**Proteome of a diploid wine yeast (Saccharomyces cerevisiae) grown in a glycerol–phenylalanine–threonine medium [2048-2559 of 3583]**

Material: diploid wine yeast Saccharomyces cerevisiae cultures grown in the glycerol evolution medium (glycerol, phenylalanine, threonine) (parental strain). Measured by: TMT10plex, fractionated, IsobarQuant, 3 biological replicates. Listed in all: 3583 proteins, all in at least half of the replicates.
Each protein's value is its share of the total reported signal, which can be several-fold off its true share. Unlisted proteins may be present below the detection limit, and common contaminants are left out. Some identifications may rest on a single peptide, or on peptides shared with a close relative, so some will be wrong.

rank	symbol	name	share (ppm)
2048	EMP70	Transmembrane 9 superfamily member 1	87
2049	CMS1	Protein CMS1	87
2050	SEC9	Protein transport protein SEC9	87
2051	VAR1	Small ribosomal subunit protein uS3m	87
2052	IRC21	Increased recombination centers protein 21	87
2053	RXT2	Transcriptional regulatory protein RXT2	86
2054	VTC3	Vacuolar transporter chaperone 3 complex subunit 3	86
2055	EMC5	ER membrane protein complex subunit 5	86
2056	GUP1	Membrane-bound O-acyltransferase GUP1	86
2057	PEX11	Peroxisomal membrane protein PMP27	86
2058	PEP8	Carboxypeptidase Y-deficient protein 8	86
2059	RPF2	Ribosome biogenesis protein RPF2	86
2060	STE11	Serine/threonine-protein kinase STE11	86
2061	TOH1	Probable circularly permuted 1,3-beta-glucanase YJL171C	86
2062	COX2	Cytochrome c oxidase subunit 2	85
2063	RAV2	Regulator of V-ATPase in vacuolar membrane protein 2	85
2064	TOA1	Transcription initiation factor IIA large subunit	85
2065	GDA1	Guanosine-diphosphatase	85
2066	TAZ1	Tafazzin	85
2067	SSB1	Ribosome-associated molecular chaperone SSB1	85
2068	HEH2	Inner nuclear membrane protein HEH2	85
2069	YSC83	UPF0744 protein YSC83	85
2070	SPS2	Sporulation-specific protein 2	85
2071	MBA1	Inner membrane mitoribosome receptor MBA1, mitochondrial	85
2072	URB2	Nucleolar pre-ribosomal-associated protein 2	85
2073	SCW4	Probable family 17 glucosidase SCW4	84
2074	NCS2	Cytoplasmic tRNA 2-thiolation protein 2	84
2075	SNF2	Transcription regulatory protein SNF2	84
2076	PTC6	[Pyruvate dehydrogenase [acetyl-transferring]]-phosphatase 2, mitochondrial	84
2077	MIC12	MICOS complex subunit MIC12	84
2078	SUR2	Sphingolipid C4-hydroxylase SUR2	84
2079	BUD22	Bud site selection protein 22	84
2080	LRS4	Monopolin complex subunit LRS4	83
2081	YTA6	Probable 26S proteasome subunit YTA6	83
2082	MRS6	Rab proteins geranylgeranyltransferase component A	83
2083	EMP46	Protein EMP46	83
2084	SET2	Histone-lysine N-methyltransferase, H3 lysine-36 specific	83
2085	RRP46	Exosome complex component RRP46	83
2086	SIS2	Phosphopantothenoylcysteine decarboxylase subunit SIS2	83
2087	ATP10	Mitochondrial ATPase complex subunit ATP10	83
2088	HIS6	1-(5-phosphoribosyl)-5-[(5-phosphoribosylamino)methylideneamino] imidazole-4-carboxamide isomerase	83
2089	PRP31	Pre-mRNA-processing factor 31	83
2090	PRP2	Pre-mRNA-splicing factor ATP-dependent RNA helicase-like protein PRP2	83
2091	FMP42	Protein FMP42	83
2092	RUP1	UBA domain-containing protein RUP1	82
2093	MRPL38	Large ribosomal subunit protein uL14m	82
2094	FMN1	Riboflavin kinase	82
2095	TAN1	tRNA acetyltransferase TAN1	82
2096	MST1	Threonine--tRNA ligase, mitochondrial	82
2097	ADR1	Regulatory protein ADR1	82
2098	TFC3	Transcription factor tau 138 kDa subunit	82
2099	BUL2	Ubiquitin ligase-binding protein BUL2	82
2100	MET1	Uroporphyrinogen-III C-methyltransferase	82
2101	MRPL28	Large ribosomal subunit protein mL40	82
2102	BRR2	Pre-mRNA-splicing helicase BRR2	82
2103	PKH2	Serine/threonine-protein kinase PKH2	82
2104	PGA3	Plasma membrane-associated coenzyme Q6 reductase PGA3	82
2105	HFA1	Acetyl-CoA carboxylase, mitochondrial	82
2106	YBL055C	Deoxyribonuclease Tat-D	82
2107	PPN1	Endopolyphosphatase	82
2108	ISW2	ISWI chromatin-remodeling complex ATPase ISW2	82
2109	CDC15	Cell division control protein 15	82
2110	PIK1	Phosphatidylinositol 4-kinase PIK1	81
2111	CYR1	Adenylate cyclase	81
2112	GAL3	Protein GAL3	81
2113	YDR381C-A	Uncharacterized mitochondrial outer membrane protein YDR381C-A	81
2114	NUT2	Mediator of RNA polymerase II transcription subunit 10	81
2115	CPR7	Peptidyl-prolyl cis-trans isomerase CYP7	81
2116	HEM25	Mitochondrial glycine transporter	81
2117	NHA1	Na(+)/H(+) antiporter	81
2118	CDC25	Cell division control protein 25	81
2119	MOD5	tRNA dimethylallyltransferase	80
2120	RBD2	Rhomboid-type serine protease 2	80
2121	BNA4	Kynurenine 3-monooxygenase	80
2122	CRG1	Probable S-adenosylmethionine-dependent methyltransferase CRG1	80
2123	ENT1	Epsin-1	80
2124	COQ4	Ubiquinone biosynthesis protein COQ4, mitochondrial	80
2125	HDA1	Histone deacetylase HDA1	80
2126	RPA34	DNA-directed RNA polymerase I subunit RPA34	80
2127	SRB4	Mediator of RNA polymerase II transcription subunit 17	80
2128	COQ2	4-hydroxybenzoate polyprenyltransferase, mitochondrial	80
2129	GIM5	Prefoldin subunit 5	80
2130	TYW1	S-adenosyl-L-methionine-dependent tRNA 4-demethylwyosine synthase	80
2131	WHI3	Protein WHI3	80
2132	UTP20	U3 small nucleolar RNA-associated protein 20	80
2133	SAM37	Sorting assembly machinery 37 kDa subunit	80
2134	OPI3	Phosphatidyl-N-methylethanolamine N-methyltransferase	80
2135	IAH1	Isoamyl acetate-hydrolyzing esterase	80
2136	ATG16	Autophagy protein 16	80
2137	TRM7	tRNA (cytidine(32)/guanosine(34)-2'-O)-methyltransferase	79
2138	YKL091C	CRAL-TRIO domain-containing protein YKL091C	79
2139	TOM20	Mitochondrial import receptor subunit TOM20	79
2140	RAF1	Trans-acting factor D	79
2141	CBC2	Nuclear cap-binding protein subunit 2	79
2142	MRD1	Multiple RNA-binding domain-containing protein 1	79
2143	FZF1	Zinc finger protein FZF1	79
2144	CKB2	Casein kinase II subunit beta'	78
2145	RTT102	Regulator of Ty1 transposition protein 102	78
2146	UTP14	U3 small nucleolar RNA-associated protein 14	78
2147	GRH1	GRASP65 homolog protein 1	78
2148	SSA4	Heat shock protein SSA4	78
2149	CPA1	Carbamoyl phosphate synthase arginine-specific small chain	78
2150	SPT2	Protein SPT2	78
2151	RPS21A	Small ribosomal subunit protein eS21A	78
2152	RRP42	Exosome complex component RRP42	78
2153	CHS5	Chitin biosynthesis protein CHS5	77
2154	RKR1	E3 ubiquitin-protein ligase listerin	77
2155	SKI8	Antiviral protein SKI8	77
2156	ENT4	Epsin-4	77
2157	PHO13	4-nitrophenylphosphatase	77
2158	BIO2	Biotin synthase, mitochondrial	77
2159	PRO1	Glutamate 5-kinase	77
2160	KOG1	Target of rapamycin complex 1 subunit KOG1	77
2161	MPC3	Mitochondrial pyruvate carrier 3	77
2162	RUD3	GRIP domain-containing protein RUD3	77
2163	GPX2	Glutathione peroxidase-like peroxiredoxin 2	77
2164	QCR10	Cytochrome b-c1 complex subunit 10, mitochondrial	77
2165	COX12	Cytochrome c oxidase subunit 12, mitochondrial	77
2166	ERV1	Mitochondrial FAD-linked sulfhydryl oxidase ERV1	76
2167	MZM1	Mitochondrial zinc maintenance protein 1, mitochondrial	76
2168	LSM4	LSM complex subunit LSM4	76
2169	MRPS9	Small ribosomal subunit protein uS9m	76
2170	MSS4	Phosphatidylinositol 4-phosphate 5-kinase MSS4	76
2171	REX2	Oligoribonuclease, mitochondrial	76
2172	BYE1	Transcription factor BYE1	76
2173	EPS1	ER-retained PMA1-suppressing protein 1	76
2174	ACB1	Acyl-CoA-binding protein	76
2175	RFC4	Replication factor C subunit 4	76
2176	RSC6	Chromatin structure-remodeling complex protein RSC6	76
2177	ASM4	Nucleoporin ASM4	76
2178	YFR018C	Uncharacterized protein YFR018C	75
2179	ESBP6	Uncharacterized transporter ESBP6	75
2180	VHS3	Phosphopantothenoylcysteine decarboxylase subunit VHS3	75
2181	RPL8B	Large ribosomal subunit protein eL8B	75
2182	RTT106	Histone chaperone RTT106	75
2183	MDE1	Methylthioribulose-1-phosphate dehydratase	75
2184	ANP1	Mannan polymerase II complex ANP1 subunit	75
2185	IXR1	Intrastrand cross-link recognition protein	75
2186	HIR2	Protein HIR2	75
2187	ISD11	Protein ISD11	74
2188	RAD23	UV excision repair protein RAD23	74
2189	VMA22	Vacuolar ATPase assembly protein VMA22	74
2190	PRP45	Pre-mRNA-processing protein 45	74
2191	SED4	Putative guanine nucleotide-exchange factor SED4	74
2192	MHR1	Large ribosomal subunit protein mL67	74
2193	YJL055W	LOG family protein YJL055W	74
2194	SEF1	Putative transcription factor SEF1	74
2195	NBR9	Endonuclease NBR9	74
2196	UFD2	E4 ubiquitin-protein ligase UFD2	74
2197	BRX1	Ribosome biogenesis protein BRX1	74
2198	GTR2	GTP-binding protein GTR2	74
2199	HEM1	5-aminolevulinate synthase, mitochondrial	74
2200	HAP3	Transcriptional activator HAP3	74
2201	DPP1	Diacylglycerol pyrophosphate phosphatase 1	74
2202	HSF1	Heat shock transcription factor	74
2203	RPL9B	Large ribosomal subunit protein uL6B	74
2204	SPT15	TATA-box-binding protein	74
2205	TRM44	tRNA (uracil-O(2)-)-methyltransferase	74
2206	ERP2	Protein ERP2	74
2207	NUP116	Nucleoporin NUP116/NSP116	73
2208	SSO2	Protein SSO2	73
2209	COX5B	Cytochrome c oxidase subunit 5B, mitochondrial	73
2210	SIP5	Protein SIP5	73
2211	MCM2	DNA replication licensing factor MCM2	73
2212	YOR020W-A	Uncharacterized protein YOR020W-A	73
2213	RRB1	Ribosome assembly protein RRB1	73
2214	MRX12	MIOREX complex component 12	73
2215	IMD2	Inosine-5'-monophosphate dehydrogenase 2	73
2216	TMA20	Translation machinery-associated protein 20	73
2217	UTP23	rRNA-processing protein UTP23	73
2218	HRD3	ERAD-associated E3 ubiquitin-protein ligase component HRD3	72
2219	YPL067C	Uncharacterized protein YPL067C	72
2220	YPR089W	Dilute domain-containing protein YPR089W	72
2221	HXT7	High-affinity hexose transporter HXT7	72
2222	IMG1	Large ribosomal subunit protein bL19m	72
2223	RRP8	25S rRNA (adenine(645)-N(1))-methyltransferase	72
2224	RPL8A	Large ribosomal subunit protein eL8A	72
2225	MUD1	U1 small nuclear ribonucleoprotein A	72
2226	MED7	Mediator of RNA polymerase II transcription subunit 7	72
2227	GAA1	GPI transamidase component GAA1	72
2228	SDH3	Succinate dehydrogenase [ubiquinone] cytochrome b subunit, mitochondrial	72
2229	LCL2	Long chronological lifespan protein 2	72
2230	ECM16	Probable ATP-dependent RNA helicase DHR1	71
2231	PUF2	mRNA-binding protein PUF2	71
2232	SEC72	Translocation protein SEC72	71
2233	CCM1	Mitochondrial 15S rRNA processing factor CCM1	71
2234	RPL17A	Large ribosomal subunit protein uL22A	71
2235	TAP42	Type 2A phosphatase-associated protein 42	71
2236	EAF3	Chromatin modification-related protein EAF3	71
2237	RPL36A	Large ribosomal subunit protein eL36A	71
2238	RIC1	Guanine nucleotide exchange factor subunit RIC1	71
2239	CDC42	Cell division control protein 42	71
2240	NRD1	Protein NRD1	71
2241	HAL5	Serine/threonine-protein kinase HAL5	71
2242	TOA2	Transcription initiation factor IIA subunit 2	71
2243	ERG27	3-keto-steroid reductase ERG27	71
2244	MRN1	RNA-binding protein MRN1	71
2245	PHO8	Repressible alkaline phosphatase	70
2246	PUF4	Pumilio homology domain family member 4	70
2247	DPH2	2-(3-amino-3-carboxypropyl)histidine synthase subunit 2	70
2248	RPL43A	Large ribosomal subunit protein eL43A	70
2249	POA1	ADP-ribose 1''-phosphate phosphatase	70
2250	YER034W	Uncharacterized protein YER034W	70
2251	YBL029C-A	UPF0768 protein YBL029C-A	70
2252	TRR2	Thioredoxin reductase 2, mitochondrial	70
2253	CAT5	5-demethoxyubiquinone hydroxylase, mitochondrial	70
2254	GLO4	Hydroxyacylglutathione hydrolase, mitochondrial	70
2255	EFG1	rRNA-processing protein EFG1	70
2256	CHA4	Activatory protein CHA4	70
2257	FTH1	Iron transporter FTH1	70
2258	RAM2	Protein farnesyltransferase/geranylgeranyltransferase type-1 subunit alpha	70
2259	PAM18	Mitochondrial import inner membrane translocase subunit TIM14	70
2260	VOA1	V0 assembly protein 1	69
2261	SRP14	Signal recognition particle subunit SRP14	69
2262	BDH2	Probable diacetyl reductase [(R)-acetoin forming] 2	69
2263	ERG24	Delta(14)-sterol reductase ERG24	69
2264	SLC1	1-acyl-sn-glycerol-3-phosphate acyltransferase	69
2265	CAB4	Phosphopantetheine adenylyltransferase	69
2266	PDR1	Transcription factor PDR1	69
2267	STE12	Protein STE12	69
2268	DDR48	Stress protein DDR48	69
2269	NNR1	NAD(P)H-hydrate epimerase	69
2270	SSM4	ERAD-associated E3 ubiquitin-protein ligase DOA10	69
2271	SEC8	Exocyst complex component SEC8	69
2272	JIP4	Uncharacterized protein JIP4	69
2273	DSL1	Protein transport protein DSL1	69
2274	SWI3	SWI/SNF complex subunit SWI3	69
2275	CSC1	Calcium permeable stress-gated cation channel 1	68
2276	DBP8	ATP-dependent RNA helicase DBP8	68
2277	NIF3	NGG1-interacting factor 3	68
2278	RQT4	RQC trigger complex subunit RQT4	68
2279	NUP82	Nucleoporin NUP82	68
2280	COX23	Cytochrome c oxidase-assembly factor COX23, mitochondrial	68
2281	YSY6	Protein YSY6	68
2282	GAS5	1,3-beta-glucanosyltransferase GAS5	68
2283	PRP9	Pre-mRNA-splicing factor PRP9	68
2284	YBR071W	Uncharacterized protein YBR071W	68
2285	GNA1	Glucosamine 6-phosphate N-acetyltransferase	67
2286	NMT1	Glycylpeptide N-tetradecanoyltransferase	67
2287	HMX1	Heme-binding protein HMX1	67
2288	YPL247C	WD repeat-containing protein YPL247C	67
2289	HIS2	Histidinol-phosphatase	67
2290	RRP6	Exosome complex exonuclease RRP6	67
2291	GPI13	GPI ethanolamine phosphate transferase 3	67
2292	TMA22	Translation machinery-associated protein 22	67
2293	NGL1	RNA exonuclease NGL1	67
2294	SIT4	Serine/threonine-protein phosphatase PP1-1	67
2295	APM1	AP-1 complex subunit mu-1-I	67
2296	EMC10	Endoplasmic reticulum membrane protein complex subunit 10	67
2297	ALB1	Ribosome biogenesis protein ALB1	67
2298	ARF3	ADP-ribosylation factor 3	67
2299	IES3	Ino eighty subunit 3	67
2300	DBR1	Lariat debranching enzyme	67
2301	MTO1	Mitochondrial translation optimization protein 1	67
2302	RIX1	Pre-rRNA-processing protein RIX1	67
2303	UBX4	UBX domain-containing protein 4	66
2304	ALG11	GDP-Man:Man(3)GlcNAc(2)-PP-Dol alpha-1,2-mannosyltransferase	66
2305	AIM14	Probable metalloreductase AIM14	66
2306	PDE2	3',5'-cyclic-nucleotide phosphodiesterase 2	66
2307	GAP1	General amino-acid permease GAP1	66
2308	NUP100	Nucleoporin NUP100/NSP100	66
2309	PAM1	Protein PAM1	66
2310	RPL33A	Large ribosomal subunit protein eL33A	66
2311	LAM6	Membrane-anchored lipid-binding protein LAM6	66
2312	SFP1	Transcription factor SFP1	66
2313	RIO1	Serine/threonine-protein kinase RIO1	66
2314	ZRG17	Protein ZRG17	66
2315	LIP1	Ceramide synthase subunit LIP1	66
2316	YPK1	Serine/threonine-protein kinase YPK1	65
2317	STE20	Serine/threonine-protein kinase STE20	65
2318	WTM2	Transcriptional modulator WTM2	65
2319	HXT4	Low-affinity glucose transporter HXT4	65
2320	MUD2	Splicing factor MUD2	65
2321	NOC4	Nucleolar complex protein 4	65
2322	ACL4	Assembly chaperone of RPL4	65
2323	RPL17B	Large ribosomal subunit protein uL22B	65
2324	VMA16	V-type proton ATPase subunit c''	65
2325	AGP1	General amino acid permease AGP1	65
2326	AEP2	ATPase expression protein 2, mitochondrial	65
2327	TIM13	Mitochondrial import inner membrane translocase subunit TIM13	65
2328	IBA57	Iron-sulfur cluster assembly factor IBA57, mitochondrial	65
2329	MPD1	Protein disulfide-isomerase MPD1	64
2330	FZO1	Mitofusin FZO1	64
2331	ERP3	Protein ERP3	64
2332	MRPL49	Large ribosomal subunit protein bL21m	64
2333	YGR111W	Uncharacterized protein YGR111W	64
2334	GPX1	Glutathione peroxidase-like peroxiredoxin 1	64
2335	TYR1	Prephenate dehydrogenase [NADP(+)]	64
2336	ARK1	Actin-regulating kinase 1	64
2337	PUT4	Proline-specific permease	64
2338	ESL2	EST/SMG-like protein 2	64
2339	MRH1	Protein MRH1	64
2340	PIS1	CDP-diacylglycerol--inositol 3-phosphatidyltransferase	64
2341	GYP5	GTPase-activating protein GYP5	64
2342	YMC1	Mitochondrial glycine transporter YMC1	63
2343	RPB3	DNA-directed RNA polymerase II subunit RPB3	63
2344	ODC2	Mitochondrial 2-oxodicarboxylate carrier 2	63
2345	TRS20	Trafficking protein particle complex subunit 20	63
2346	MCT1	Malonyl CoA-acyl carrier protein transacylase, mitochondrial	63
2347	ATP14	ATP synthase subunit H, mitochondrial	63
2348	JNM1	Nuclear migration protein JNM1	63
2349	EMC4	ER membrane protein complex subunit 4	63
2350	YBR137W	UPF0303 protein YBR137W	63
2351	PRE1	Proteasome subunit beta type-4	63
2352	INP54	Phosphatidylinositol 4,5-bisphosphate 5-phosphatase INP54	63
2353	DAP1	Damage response protein 1	62
2354	RSM22	Ribosome assembly protein RSM22, mitochondrial	62
2355	CST6	ATF/CREB activator 2	62
2356	YKL069W	Free methionine-R-sulfoxide reductase	62
2357	FSH1	Family of serine hydrolases 1	62
2358	EXO70	Exocyst complex component EXO70	62
2359	ATG21	Autophagy-related protein 21	62
2360	AAT1	Aspartate aminotransferase, mitochondrial	62
2361	BOL3	BolA-like protein 3	62
2362	EXP1	ER export of PMA1 protein 1	62
2363	SPC34	DASH complex subunit SPC34	62
2364	SNP1	U1 small nuclear ribonucleoprotein 70 kDa homolog	62
2365	YHI9	Uncharacterized isomerase YHI9	61
2366	CAB5	Dephospho-CoA kinase CAB5	61
2367	PET54	Protein PET54	61
2368	IFA38	Very-long-chain 3-oxoacyl-CoA reductase	61
2369	SYH1	SMY2 homolog 2	61
2370	MRI1	Methylthioribose-1-phosphate isomerase	61
2371	PNO1	Pre-rRNA-processing protein PNO1	61
2372	MRPL33	Large ribosomal subunit protein uL30m	61
2373	YLR326W	Uncharacterized membrane protein YLR326W	61
2374	DFM1	DER1-like family member protein 1	61
2375	GIS1	Transcriptional activator/repressor GIS1	61
2376	NUC1	Mitochondrial nuclease	61
2377	AFG1	Protein AFG1	61
2378	REP2	Partitioning protein REP2	60
2379	MEF2	Ribosome-releasing factor 2, mitochondrial	60
2380	CBP2	Cytochrome B pre-mRNA-processing protein 2	60
2381	SLS1	Sigma-like sequence protein 1, mitochondrial	60
2382	CPR4	Peptidyl-prolyl cis-trans isomerase CPR4	60
2383	IDI1	Isopentenyl-diphosphate delta-isomerase	60
2384	LEE1	Zinc finger protein LEE1	60
2385	VMA9	V-type proton ATPase subunit e	60
2386	RTC5	Restriction of telomere capping protein 5	60
2387	SRX1	Sulfiredoxin	60
2388	ROD1	Protein ROD1	60
2389	EAP1	Protein EAP1	60
2390	UBP13	Ubiquitin carboxyl-terminal hydrolase 13	59
2391	FSH3	Family of serine hydrolases 3	59
2392	GDE1	Glycerophosphocholine phosphodiesterase GDE1	59
2393	DEG1	tRNA pseudouridine(38/39) synthase	59
2394	RPO41	DNA-directed RNA polymerase, mitochondrial	59
2395	YTA7	ATPase histone chaperone YTA7	59
2396	SPT7	SAGA complex subunit SPT7	59
2397	LEA1	U2 small nuclear ribonucleoprotein A'	59
2398	DUT1	Deoxyuridine 5'-triphosphate nucleotidohydrolase	59
2399	RPN12	26S proteasome regulatory subunit RPN12	59
2400	PTI1	Protein PTI1	59
2401	IMP3	U3 small nucleolar ribonucleoprotein protein IMP3	59
2402	RPL22A	Large ribosomal subunit protein eL22A	58
2403	RPE1	Ribulose-phosphate 3-epimerase	58
2404	UTP13	U3 small nucleolar RNA-associated protein 13	58
2405	ATG18	Autophagy-related protein 18	58
2406	MET30	F-box protein MET30	58
2407	SEC16	COPII coat assembly protein SEC16	58
2408	YOS1	Protein transport protein YOS1	58
2409	BET2	Geranylgeranyl transferase type-2 subunit beta	58
2410	PNT1	Pentamidine resistance factor, mitochondrial	58
2411	TAM41	Phosphatidate cytidylyltransferase, mitochondrial	58
2412	BRE5	UBP3-associated protein BRE5	58
2413	UPF3	Nonsense-mediated mRNA decay protein 3	58
2414	SAM50	Sorting assembly machinery 50 kDa subunit	58
2415	CYT2	Holocytochrome-c1 synthase	57
2416	SFT2	Protein transport protein SFT2	57
2417	MDM36	Mitochondrial distribution and morphology protein 36	57
2418	LCB1	Serine palmitoyltransferase 1	57
2419	SRO7	Lethal(2) giant larvae protein homolog SRO7	57
2420	VTA1	Vacuolar protein sorting-associated protein VTA1	57
2421	CRT10	Protein CRT10	57
2422	SWP82	SWI/SNF global transcription activator complex subunit SWP82	57
2423	RPC10	DNA-directed RNA polymerases I, II, and III subunit RPABC4	57
2424	SNU66	66 kDa U4/U6.U5 small nuclear ribonucleoprotein component	57
2425	RER1	Protein RER1	57
2426	CCL1	Cyclin CCL1	57
2427	SMC4	Structural maintenance of chromosomes protein 4	57
2428	YKL033W-A	Probable pseudouridine-5'-phosphatase YKL033W-A	57
2429	YKL023W	Uncharacterized protein YKL023W	57
2430	ATG33	Autophagy-related protein 33	56
2431	TOM5	Mitochondrial import receptor subunit TOM5	56
2432	SLK19	Kinetochore protein SLK19	56
2433	PBA1	Proteasome chaperone 1	56
2434	SIT1	Siderophore iron transporter 1	56
2435	YLR287C	Uncharacterized protein YLR287C	56
2436	DRS2	Phospholipid-transporting ATPase DRS2	56
2437	SKI6	Exosome complex component SKI6	56
2438	YDL180W	Uncharacterized membrane protein YDL180W	56
2439	VCX1	Vacuolar calcium ion transporter	56
2440	SEA4	SEH-associated protein 4	56
2441	KIN2	Serine/threonine-protein kinase KIN2	56
2442	BMT5	25S rRNA (uridine(2634)-N(3))-methyltransferase	56
2443	YPL113C	Putative 2-hydroxyacid dehydrogenase YPL113C	56
2444	UTP6	U3 small nucleolar RNA-associated protein 6	56
2445	MRPL15	Large ribosomal subunit protein mL57	55
2446	UTP8	U3 small nucleolar RNA-associated protein 8	55
2447	TOP3	DNA topoisomerase 3	55
2448	HPM1	Histidine protein methyltransferase 1	55
2449	PNP1	Purine nucleoside phosphorylase	55
2450	SNF5	SWI/SNF chromatin-remodeling complex subunit SNF5	55
2451	ALG5	Dolichyl-phosphate beta-glucosyltransferase	55
2452	TVP15	Golgi apparatus membrane protein TVP15	55
2453	YBR126W-A	Uncharacterized protein YBR126W-A	54
2454	LIF1	Non-homologous end-joining factor LIF1	54
2455	IFM1	Translation initiation factor IF-2, mitochondrial	54
2456	CDC14	Tyrosine-protein phosphatase CDC14	54
2457	TRM1	tRNA (guanine(26)-N(2))-dimethyltransferase, mitochondrial	54
2458	GSP1	GTP-binding nuclear protein GSP1/CNR1	54
2459	STR2	Cystathionine gamma-synthase	54
2460	CAF40	Protein CAF40	54
2461	DUG3	Probable glutamine amidotransferase DUG3	54
2462	HEL2	E3 ubiquitin-protein ligase HEL2	54
2463	VPS64	Vacuolar protein sorting-associated protein 64	54
2464	TFB6	General transcription and DNA repair factor IIH subunit TFB6	54
2465	PWP2	Periodic tryptophan protein 2	54
2466	ATP25	ATPase synthesis protein 25, mitochondrial	54
2467	RRN11	RNA polymerase I-specific transcription initiation factor RRN11	54
2468	PTC4	Protein phosphatase 2C homolog 4	54
2469	LRO1	Phospholipid:diacylglycerol acyltransferase	53
2470	NUT1	Mediator of RNA polymerase II transcription subunit 5	53
2471	PRS4	Ribose-phosphate pyrophosphokinase 4	53
2472	PIR3	Cell wall mannoprotein PIR3	53
2473	MRM1	rRNA methyltransferase 1, mitochondrial	53
2474	SNU71	U1 small nuclear ribonucleoprotein component SNU71	53
2475	SUM1	Suppressor of mar1-1 protein	53
2476	SYF1	Pre-mRNA-splicing factor SYF1	53
2477	COX7	Cytochrome c oxidase subunit 7, mitochondrial	53
2478	YML082W	Putative cystathionine gamma-synthase YML082W	53
2479	COG5	Conserved oligomeric Golgi complex subunit 5	53
2480	CTR86	Ataxin-10 homolog	53
2481	SMF3	Iron transporter SMF3	53
2482	PFY1	Profilin	53
2483	SNO1	Pyridoxal 5'-phosphate synthase subunit SNO1	53
2484	GAC1	Serine/threonine-protein phosphatase 1 regulatory subunit GAC1	53
2485	SPA2	Protein SPA2	53
2486	VBA4	Vacuolar basic amino acid transporter 4	52
2487	CUS1	Cold sensitive U2 snRNA suppressor 1	52
2488	COA1	Cytochrome c oxidase assembly factor 1	52
2489	TCM62	Mitochondrial chaperone TCM62	52
2490	ENV7	Serine/threonine-protein kinase ENV7	52
2491	BUD32	EKC/KEOPS complex subunit BUD32	52
2492	YOR022C	Probable phospholipase YOR022C, mitochondrial	52
2493	YGR283C	Putative methyltransferase YGR283C	52
2494	TAF1	Transcription initiation factor TFIID subunit 1	52
2495	CDC8	Thymidylate kinase	52
2496	SRP102	Signal recognition particle receptor subunit beta	52
2497	MRPL27	Large ribosomal subunit protein mL41	52
2498	SWD2	COMPASS component SWD2	52
2499	ZDS1	Protein ZDS1	51
2500	SRP40	Suppressor protein SRP40	51
2501	TGL1	Sterol esterase TGL1	51
2502	IRC25	Proteasome chaperone 3	51
2503	SEC22	Protein transport protein SEC22	51
2504	YRB2	Ran-specific GTPase-activating protein 2	51
2505	JID1	J domain-containing protein 1	51
2506	YJR015W	Uncharacterized endoplasmic reticulum membrane protein YJR015W	51
2507	VID24	GID complex substrate-recognition subunit 4	51
2508	YOR1	Oligomycin resistance ATP-dependent permease YOR1	51
2509	UBC7	Ubiquitin-conjugating enzyme E2 7	50
2510	FUN14	Protein FUN14	50
2511	PIN4	RNA-binding protein PIN4	50
2512	RMT2	Protein arginine N-methyltransferase 2	50
2513	RIM4	Meiotic activator RIM4	50
2514	ELO2	Fatty acid elongase 2	50
2515	RNA14	mRNA 3'-end-processing protein RNA14	50
2516	CWC2	Pre-mRNA-splicing factor CWC2	50
2517	ECM15	UPF0045 protein ECM15	50
2518	STP3	Zinc finger protein STP3	50
2519	NMA1	Nicotinamide/nicotinic acid mononucleotide adenylyltransferase 1	50
2520	MTC5	Maintenance of telomere capping protein 5	50
2521	MRPL36	Large ribosomal subunit protein bL31m	50
2522	YPR114W	Uncharacterized TLC domain-containing protein YPR114W	50
2523	EFM3	Protein-lysine N-methyltransferase EFM3	50
2524	INA22	Inner membrane assembly complex subunit 22	50
2525	ERP6	Protein ERP6	50
2526	HLJ1	Protein HLJ1	50
2527	SDS3	Transcriptional regulatory protein SDS3	50
2528	APL1	AP-2 complex subunit beta	49
2529	VPS70	Vacuolar protein sorting-associated protein 70	49
2530	NTE1	Lysophospholipase NTE1	49
2531	RSM27	Small ribosomal subunit protein mS33	49
2532	PSR1	Phosphatase PSR1	49
2533	HCS1	DNA polymerase alpha-associated DNA helicase A	49
2534	PBN1	Protein PBN1	49
2535	ESF2	Pre-rRNA-processing protein ESF2	49
2536	HPA3	D-amino-acid N-acetyltransferase HPA3	49
2537	YHR127W	Uncharacterized protein YHR127W	49
2538	GCN3	Translation initiation factor eIF2B subunit alpha	49
2539	FRQ1	Calcium-binding protein NCS-1	48
2540	SOV1	Protein SOV1, mitochondrial	48
2541	SUL1	Sulfate permease 1	48
2542	VPS16	Vacuolar protein sorting-associated protein 16	48
2543	MAK16	Protein MAK16	48
2544	XBP1	Transcriptional repressor XBP1	48
2545	SAM4	Homocysteine S-methyltransferase 2	48
2546	PDE1	3',5'-cyclic-nucleotide phosphodiesterase 1	48
2547	SNT1	Probable DNA-binding protein SNT1	48
2548	NPY1	NAD-capped RNA hydrolase NPY1	48
2549	HAP2	Transcriptional activator HAP2	48
2550	CAK1	Serine/threonine-protein kinase CAK1	48
2551	MAG1	DNA-3-methyladenine glycosylase	48
2552	BOS1	Protein transport protein BOS1	48
2553	PTC1	Protein phosphatase 2C homolog 1	48
2554	DSF1	Mannitol dehydrogenase DSF1	47
2555	CDC9	DNA ligase 1	47
2556	YKU70	ATP-dependent DNA helicase II subunit 1	47
2557	HXT6	High-affinity hexose transporter HXT6	47
2558	AIM3	Altered inheritance of mitochondria protein 3	47
2559	SBA1	Co-chaperone protein SBA1	47